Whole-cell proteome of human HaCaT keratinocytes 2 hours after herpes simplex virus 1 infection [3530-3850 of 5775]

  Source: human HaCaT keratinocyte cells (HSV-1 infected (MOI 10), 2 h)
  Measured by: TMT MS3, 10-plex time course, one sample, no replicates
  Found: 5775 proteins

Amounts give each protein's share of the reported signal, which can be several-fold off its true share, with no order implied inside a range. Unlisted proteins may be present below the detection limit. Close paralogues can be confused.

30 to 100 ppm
  Alanyl-tRNA editing protein Aarsd1 (AARSD1)
  ATP-binding cassette sub-family B member 10, mitochondrial (ABCB10)
  Acetyl-CoA carboxylase 2 (ACACB)
  Acyl-coenzyme A thioesterase 2, mitochondrial (ACOT2)
  Long-chain-fatty-acid--CoA ligase 1 (ACSL1)
  Adhesion G protein-coupled receptor E5 (ADGRE5)
  ADP-ribosylhydrolase ARH3 (ADPRS)
  AF4/FMR2 family member 4 (AFF4)
  Ferroptosis suppressor protein 1 (AIFM2)
  Adenylate kinase isoenzyme 1 (AK1)
  UDP-N-acetylglucosamine transferase subunit ALG13 (ALG13)
  Anaphase-promoting complex subunit 4 (ANAPC4)
  Serine/threonine-protein phosphatase 6 regulatory ankyrin repeat subunit A (ANKRD28)
  AP-3 complex subunit beta-2 (AP3B2)
  Adenomatous polyposis coli protein (APC)
  ADP-ribosylation factor 3 (ARF3)
  Rho GTPase-activating protein 42 (ARHGAP42)
  Rho guanine nucleotide exchange factor 12 (ARHGEF12)
  ADP-ribosylation factor-like protein 6 (ARL6)
  Armadillo repeat-containing protein 10 (ARMC10)
  ATPase family AAA domain-containing protein 5 (ATAD5)
  Arginyl-tRNA--protein transferase 1 (ATE1)
  Phospholipid-transporting ATPase IH (ATP11A)
  V-type proton ATPase subunit B, kidney isoform (ATP6V1B1)
  Large proline-rich protein BAG6 (BAG6)
  BRCA1-associated RING domain protein 1 (BARD1)
  Apoptosis regulator BAX (BAX)
  B-cell CLL/lymphoma 9-like protein (BCL9L)
  BH3-interacting domain death agonist (BID)
  Bromodomain-containing protein 2 (BRD2)
  Mitotic checkpoint serine/threonine-protein kinase BUB1 (BUB1)
  18S rRNA (guanine-N(7))-methyltransferase (BUD23)
  Protein C10 (C12orf57)
  UPF0235 protein C15orf40 (C15orf40)
  UPF0415 protein C7orf25 (C7orf25)
  Calmodulin-regulated spectrin-associated protein 3 (CAMSAP3)
  Caspase recruitment domain-containing protein 10 (CARD10)
  Carnosine N-methyltransferase (CARNMT1)
  E3 ubiquitin-protein ligase CBL (CBL)
  E3 SUMO-protein ligase CBX4 (CBX4)
  Coiled-coil domain-containing protein 124 (CCDC124)
  Coiled-coil domain-containing protein 137 (CCDC137)
  Coiled-coil domain-containing protein 9 (CCDC9)
  Cyclin-L1 (CCNL1)
  Cyclin-T1 (CCNT1)
  Copper chaperone for superoxide dismutase (CCS)
  Cell division cycle protein 20 homolog (CDC20)
  Cell division cycle protein 23 homolog (CDC23)
  Serine/threonine-protein kinase MRCK alpha (CDC42BPA)
  Cyclin-dependent kinase 5 (CDK5)
  Phosphatidate cytidylyltransferase 2 (CDS2)
  Centromere protein V (CENPV)
  Centrosome-associated protein CEP250 (CEP250)
  Ceramide synthase 2 (CERS2)
  Cilia- and flagella-associated protein 298 (CFAP298)
  Serine/threonine-protein kinase Chk2 (CHEK2)
  Chitinase domain-containing protein 1 (CHID1)
  Charged multivesicular body protein 4c (CHMP4C)
  Chromosome transmission fidelity protein 18 homolog (CHTF18)
  Cyclin-dependent kinases regulatory subunit 1 (CKS1B)
  Tetranectin (CLEC3B)
  CCR4-NOT transcription complex subunit 9 (CNOT9)
  Cytochrome c oxidase assembly factor 6 homolog (COA6)
  Collagen alpha-1(XII) chain (COL12A1)
  Casein kinase I isoform delta (CSNK1D)
  Cathepsin L2 (CTSV)
  Copper homeostasis protein cutC homolog (CUTC)
  Pre-mRNA-splicing factor CWC25 homolog (CWC25)
  NADH-cytochrome b5 reductase 3 (CYB5R3)
  Cytochrome P450 20A1 (CYP20A1)
  Death-associated protein kinase 1 (DAPK1)
  Dynactin subunit 5 (DCTN5)
  DCN1-like protein 5 (DCUN1D5)
  Protein kintoun (DNAAF2)
  DnaJ homolog subfamily A member 3, mitochondrial (DNAJA3)
  DnaJ homolog subfamily C member 17 (DNAJC17)
  Diphthine--ammonia ligase (DPH6)
  Denticleless protein homolog (DTL)
  Segment polarity protein dishevelled homolog DVL-2 (DVL2)
  Nondiscriminating glutamyl-tRNA synthetase EARS2, mitochondrial (EARS2)
  Ephrin-B1 (EFNB1)
  Ephrin-B2 (EFNB2)
  Translation initiation factor eIF2B subunit epsilon (EIF2B5)
  Eukaryotic translation initiation factor 4E-binding protein 2 (EIF4EBP2)
  EARP and GARP complex-interacting protein 1 (EIPR1)
  ER membrane protein complex subunit 3 (EMC3)
  Endoplasmic reticulum membrane protein complex subunit 7 (EMC7)
  BRCA2-interacting transcriptional repressor EMSY (EMSY)
  Protein 4.1 (EPB41)
  Receptor tyrosine-protein kinase erbB-2 (ERBB2)
  Extended synaptotagmin-2 (ESYT2)
  Exosome complex component RRP46 (EXOSC5)
  Histone-lysine N-methyltransferase EZH2 (EZH2)
  Constitutive coactivator of PPAR-gamma-like protein 2 (FAM120C)
  Glycosaminoglycan xylosylkinase (FAM20B)
  Phenylalanine--tRNA ligase, mitochondrial (FARS2)
  Protein fem-1 homolog B (FEM1B)
  FYVE, RhoGEF and PH domain-containing protein 6 (FGD6)
  Fibronectin type III domain-containing protein 3B (FNDC3B)
  Gamma-aminobutyric acid receptor-associated protein (GABARAP)
  Gamma-aminobutyric acid receptor-associated protein-like 1 (GABARAPL1)
  Gamma-aminobutyric acid receptor-associated protein-like 2 (GABARAPL2)
  Galactokinase (GALK1)
  Ganglioside-induced differentiation-associated protein 1 (GDAP1)
  ADP-ribosylation factor-binding protein GGA3 (GGA3)
  Glycolipid transfer protein (GLTP)
  Glucosamine-6-phosphate deaminase 2 (GNPDA2)
  G protein pathway suppressor 2 (GPS2)
  Glyoxylate reductase/hydroxypyruvate reductase (GRHPR)
  Glycogen synthase kinase-3 alpha (GSK3A)
  Eukaryotic peptide chain release factor GTP-binding subunit ERF3B (GSPT2)
  Hydroxyacylglutathione hydrolase, mitochondrial (HAGH)
  HAUS augmin-like complex subunit 2 (HAUS2)
  Guanosine-3',5'-bis(diphosphate) 3'-pyrophosphohydrolase MESH1 (HDDC3)
  HEAT repeat-containing protein 5A (HEATR5A)
  HEAT repeat-containing protein 6 (HEATR6)
  Hippocalcin-like protein 1 (HPCAL1)
  Heparan sulfate 2-O-sulfotransferase 1 (HS2ST1)
  Integrator complex subunit 10 (INTS10)
  Integrator complex subunit 14 (INTS14)
  Ras GTPase-activating-like protein IQGAP3 (IQGAP3)
  Interferon regulatory factor 2-binding protein 2 (IRF2BP2)
  Integrin beta-8 (ITGB8)
  Bifunctional arginine demethylase and lysyl-hydroxylase JMJD6 (JMJD6)
  BTB/POZ domain-containing protein KCTD3 (KCTD3)
  Alpha-ketoglutarate dehydrogenase component 4 (KGD4)
  Kinase D-interacting substrate of 220 kDa (KIDINS220)
  Kinesin-like protein KIF13A (KIF13A)
  Kelch domain-containing protein 4 (KLHDC4)
  Protein KTI12 homolog (KTI12)
  Low density lipoprotein receptor adapter protein 1 (LDLRAP1)
  LIM domain-containing protein 1 (LIMD1)
  Lysophosphatidylcholine acyltransferase 1 (LPCAT1)
  Leucine-rich repeat protein 1 (LRR1)
  Volume-regulated anion channel subunit LRRC8A (LRRC8A)
  Tyrosine-protein kinase Lyn (LYN)
  Metastasis-associated in colon cancer protein 1 (MACC1)
  MAP kinase-activating death domain protein (MADD)
  Dolichyl-diphosphooligosaccharide--protein glycosyltransferase subunit MAGT1 (MAGT1)
  Serine/threonine-protein kinase MARK1 (MARK1)
  Serine/threonine-protein kinase greatwall (MASTL)
  Protein max (MAX)
  Membrane-bound acylglycerophosphatidylinositol O-acyltransferase MBOAT7 (MBOAT7)
  Microspherule protein 1 (MCRS1)
  Mediator of RNA polymerase II transcription subunit 12 (MED12)
  Mediator of RNA polymerase II transcription subunit 18 (MED18)
  tRNA (guanine-N(7)-)-methyltransferase (METTL1)
  N(6)-adenosine-methyltransferase non-catalytic subunit METTL14 (METTL14)
  MAX gene-associated protein (MGA)
  MICOS complex subunit MIC13 (MICOS13)
  MOB kinase activator 2 (MOB2)
  MRG/MORF4L-binding protein (MRGBP)
  Large ribosomal subunit protein mL42 (MRPL42)
  Large ribosomal subunit protein mL63 (MRPL57)
  Protein misato homolog 1 (MSTO1)
  Microtubule cross-linking factor 2 (MTCL2)
  Myotubularin-related protein 12 (MTMR12)
  Phosphatidylinositol-3,5-bisphosphate 3-phosphatase MTMR2 (MTMR2)
  Serine/threonine-protein kinase mTOR (MTOR)
  SOSS complex subunit B1 (NABP2)
  NAD kinase 2, mitochondrial (NADK2)
  Gamma-soluble NSF attachment protein (NAPG)
  NADH dehydrogenase [ubiquinone] 1 alpha subcomplex subunit 6 (NDUFA6)
  NADH dehydrogenase [ubiquinone] 1 alpha subcomplex subunit 8 (NDUFA8)
  NADH dehydrogenase [ubiquinone] 1 alpha subcomplex assembly factor 4 (NDUFAF4)
  NADH dehydrogenase [ubiquinone] 1 beta subcomplex subunit 5, mitochondrial (NDUFB5)
  NADH dehydrogenase [ubiquinone] 1 beta subcomplex subunit 6 (NDUFB6)
  NADH dehydrogenase [ubiquinone] 1 beta subcomplex subunit 7 (NDUFB7)
  Adaptin ear-binding coat-associated protein 2 (NECAP2)
  Transcriptional repressor NF-X1 (NFX1)
  Peptide-N(4)-(N-acetyl-beta-glucosaminyl)asparagine amidase (NGLY1)
  NK-tumor recognition protein (NKTR)
  Notchless protein homolog 1 (NLE1)
  Nucleoside diphosphate kinase A (NME1)
  Nitric oxide-associated protein 1 (NOA1)
  NOP protein chaperone 1 (NOPCHAP1)
  Carboxyl-terminal PDZ ligand of neuronal nitric oxide synthase protein (NOS1AP)
  GTPase NRas (NRAS)
  Non-structural maintenance of chromosomes element 3 homolog (NSMCE3)
  5'-nucleotidase (NT5E)
  Cancer-related nucleoside-triphosphatase (NTPCR)
  NudC domain-containing protein 2 (NUDCD2)
  NAD-capped RNA hydrolase NUDT12 (NUDT12)
  Diphosphoinositol polyphosphate phosphohydrolase 2 (NUDT4)
  Protein Mis18-beta (OIP5)
  tRNA N6-adenosine threonylcarbamoyltransferase (OSGEP)
  Poly [ADP-ribose] polymerase 2 (PARP2)
  InaD-like protein (PATJ)
  Ethanolamine-phosphate cytidylyltransferase (PCYT2)
  Programmed cell death protein 2-like (PDCD2L)
  PDZ and LIM domain protein 2 (PDLIM2)
  Proline-, glutamic acid- and leucine-rich protein 1 (PELP1)
  PHD finger protein 10 (PHF10)
  Pleckstrin homology-like domain family A member 3 (PHLDA3)
  Phosphatidylinositol 4-kinase alpha (PI4KA)
  Progesterone-induced-blocking factor 1 (PIBF1)
  Phosphatidylinositol 3-kinase catalytic subunit type 3 (PIK3C3)
  Phospholipase D1 (PLD1)
  Pleckstrin homology domain-containing family A member 1 (PLEKHA1)
  Pleckstrin homology domain-containing family A member 5 (PLEKHA5)
  PMS1 protein homolog 1 (PMS1)
  Mismatch repair endonuclease PMS2 (PMS2)
  Pyridoxine-5'-phosphate oxidase (PNPO)
  Protein O-glucosyltransferase 1 (POGLUT1)
  DNA polymerase epsilon catalytic subunit A (POLE)
  DNA polymerase epsilon subunit 4 (POLE4)
  DNA-directed RNA polymerase II subunit RPB11-a (POLR2J)
  DNA-directed RNA polymerase II subunit GRINL1A (POLR2M)
  Nuclear envelope pore membrane protein POM 121 (POM121)
  Phosphopantothenate--cysteine ligase (PPCS)
  Inositol hexakisphosphate and diphosphoinositol-pentakisphosphate kinase 1 (PPIP5K1)
  Protein phosphatase inhibitor 2 (PPP1R2)
  Neurabin-1 (PPP1R9A)
  Neurabin-2 (PPP1R9B)
  Proline-rich protein 9 (PRR9)
  Proteasome activator complex subunit 4 (PSME4)
  N-acetyltaurine hydrolase (PTER)
  Tyrosine-protein phosphatase non-receptor type 9 (PTPN9)
  Pseudouridylate synthase PUS7L (PUS7L)
  Pyrroline-5-carboxylate reductase 1, mitochondrial (PYCR1)
  Dihydropteridine reductase (QDPR)
  Coiled-coil domain-containing protein R3HCC1L (R3HCC1L)
  Ras-related protein Rab-27A (RAB27A)
  Ras-related protein Rab-34 (RAB34)
  Prenylated Rab acceptor protein 1 (RABAC1)
  Rab GTPase-activating protein 1-like (RABGAP1L)
  Rab5 GDP/GTP exchange factor (RABGEF1)
  Rab-like protein 3 (RABL3)
  Ras GTPase-activating protein 1 (RASA1)
  DNA endonuclease RBBP8 (RBBP8)
  Rho-related GTP-binding protein RhoD (RHOD)
  Chaperone Ric-8A (RIC8A)
  Ribosomal oxygenase 1 (RIOX1)
  E3 ubiquitin-protein ligase RNF167 (RNF167)
  mRNA-capping enzyme (RNGTT)
  Ribose-5-phosphate isomerase (RPIA)
  Ribosomal protein uL24-like (RPL26L1)
  Large ribosomal subunit protein eL42 (RPL36A)
  Ribonuclease P protein subunit p40 (RPP40)
  Small ribosomal subunit protein eS26 (RPS26)
  NAD(P)H oxidoreductase RTN4IP1, mitochondrial (RTN4IP1)
  Retinoic acid receptor RXR-beta (RXRB)
  Protein S100-P (S100P)
  Histone-lysine N-methyltransferase SETDB1 (SETDB1)
  Sideroflexin-3 (SFXN3)
  SAGA-associated factor 29 (SGF29)
  SH3 and PX domain-containing protein 2B (SH3PXD2B)
  Protein Shroom3 (SHROOM3)
  NAD-dependent protein deacylase sirtuin-6 (SIRT6)
  Schlafen family member 5 (SLFN5)
  Ribosome biogenesis protein SLX9 homolog (SLX9)
  Nonsense-mediated mRNA decay factor SMG9 (SMG9)
  snRNA-activating protein complex subunit 1 (SNAPC1)
  U1 small nuclear ribonucleoprotein C (SNRPC)
  Sorting nexin-4 (SNX4)
  Sterol O-acyltransferase 1 (SOAT1)
  Spermatogenesis-associated serine-rich protein 2 (SPATS2)
  Signal peptidase complex subunit 3 (SPCS3)
  Cornifin-B (SPRR1B)
  SLIT-ROBO Rho GTPase-activating protein 2 (SRGAP2)
  Sulfiredoxin-1 (SRXN1)
  Protein phosphatase Slingshot homolog 3 (SSH3)
  Translocon-associated protein subunit beta (SSR2)
  STAM-binding protein (STAMBP)
  StAR-related lipid transfer protein 13 (STARD13)
  Signal transducer and activator of transcription 5B (STAT5B)
  Serine/threonine-protein kinase 4 (STK4)
  Syntaxin-7 (STX7)
  SURP and G-patch domain-containing protein 2 (SUGP2)
  Transcription elongation factor SPT4 (SUPT4H1)
  Surfeit locus protein 1 (SURF1)
  Serine/threonine-protein kinase TAO1 (TAOK1)
  Serine/threonine-protein kinase TAO2 (TAOK2)
  Antigen peptide transporter 1 (TAP1)
  RISC-loading complex subunit TARBP2 (TARBP2)
  Threonine--tRNA ligase 2, cytoplasmic (TARS3)
  TBC1 domain family member 15 (TBC1D15)
  Transcription factor AP-2 gamma (TFAP2C)
  Acyl-coenzyme A thioesterase THEM4 (THEM4)
  Threonine synthase-like 1 (THNSL1)
  Transducin-like enhancer protein 3 (TLE3)
  Serine/threonine-protein kinase tousled-like 2 (TLK2)
  Voltage-gated monoatomic cation channel TMEM109 (TMEM109)
  Transmembrane protein 126A (TMEM126A)
  Putative divalent cation/proton antiporter TMEM165 (TMEM165)
  Transmembrane protein 181 (TMEM181)
  Tumor necrosis factor alpha-induced protein 8 (TNFAIP8)
  Tumor protein D53 (TPD52L1)
  EKC/KEOPS complex subunit TPRKB (TPRKB)
  E3 ubiquitin-protein ligase TRAF7 (TRAF7)
  Trafficking protein particle complex subunit 5 (TRAPPC5)
  Trafficking protein particle complex subunit 9 (TRAPPC9)
  Tripartite motif-containing protein 5 (TRIM5)
  tRNA:m(4)X modification enzyme TRM13 homolog (TRMT13)
  TSC22 domain family protein 1 (TSC22D1)
  TSC22 domain family protein 3 (TSC22D3)
  Tetratricopeptide repeat protein 4 (TTC4)
  Thioredoxin-like protein 4A (TXNL4A)
  Ubiquitin-conjugating enzyme E2 G1 (UBE2G1)
  Ubiquitin-conjugating enzyme E2 R2 (UBE2R2)
  Ubinuclein-1 (UBN1)
  2-hydroxyacylsphingosine 1-beta-galactosyltransferase (UGT8)
  E3 ubiquitin-protein ligase UHRF2 (UHRF2)
  Cytochrome b-c1 complex subunit 8 (UQCRQ)
  Vesicle transport protein USE1 (USE1)
  Ubiquitin carboxyl-terminal hydrolase 28 (USP28)
  Vacuolar protein sorting-associated protein 41 homolog (VPS41)
  WD repeat and FYVE domain-containing protein 1 (WDFY1)
  WD repeat-containing protein 18 (WDR18)
  ATPase WRNIP1 (WRNIP1)
  Exportin-T (XPOT)
  Zinc finger C2HC domain-containing protein 1A (ZC2HC1A)
  Zinc finger CCCH-type antiviral protein 1-like (ZC3HAV1L)
  AN1-type zinc finger protein 5 (ZFAND5)
  AN1-type zinc finger protein 6 (ZFAND6)
  Zinc finger MYM-type protein 3 (ZMYM3)
  Zinc finger MYND domain-containing protein 11 (ZMYND11)
  Zinc finger protein 318 (ZNF318)
  Zinc finger protein 346 (ZNF346)
  Zinc finger protein 592 (ZNF592)
  NFX1-type zinc finger-containing protein 1 (ZNFX1)